**Methylphenyllactic acid**

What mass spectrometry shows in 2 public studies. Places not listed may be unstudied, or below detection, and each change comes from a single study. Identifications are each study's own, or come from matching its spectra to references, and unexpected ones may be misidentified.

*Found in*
  cultured cells (Escherichia coli)	1 study
  blood serum (Mus musculus)	1 study

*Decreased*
  serum of adult mice; TgLC vs TgL mice after tamoxifen, both fed: 4.7× (n=4)